**SPP2 – Secreted phosphoprotein 24, Bos taurus**

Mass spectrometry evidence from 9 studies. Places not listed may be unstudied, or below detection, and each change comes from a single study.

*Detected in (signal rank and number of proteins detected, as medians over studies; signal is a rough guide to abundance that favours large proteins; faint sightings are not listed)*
long bone [rank 36 of 90 (1 study)]
blood serum [rank 210 of 400 (1 study)]
kidney [rank 1600 of 5200 (1 study)]
anterior pituitary [rank 2400 of 3800 (1 study)]
arcuate nucleus [rank 2700 of 4300 (1 study)]

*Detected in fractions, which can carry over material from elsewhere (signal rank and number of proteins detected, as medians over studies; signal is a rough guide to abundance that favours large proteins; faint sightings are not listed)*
bone, guanidine HCl extract [rank 33 of 620 (1 study)]
bone, hydroxylamine extract of residue [rank 25 of 290 (1 study)]
bone, hydroxylamine extract [rank 32 of 410 (1 study)]
fetal bovine serum, small extracellular vesicles [rank 69 of 800 (1 study)]
blood serum, filter-retained particles [rank 180 of 1100 (1 study)]

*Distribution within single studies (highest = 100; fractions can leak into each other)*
oviduct decellularized extracellular matrix 100, ovarian medulla decellularized extracellular matrix 89, ovarian cortex decellularized extracellular matrix 58, endometrium decellularized extracellular matrix 31

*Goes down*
small extracellular vesicles isolated by ultracentrifugation from foetal bovine serum | heat inactivation after EV depletion vs no heat inactivation | 2.9x (n=3)

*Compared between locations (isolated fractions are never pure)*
Bos taurus decellularized extracellular matrix | endometrium vs oviduct | 2.4x lower (n=10)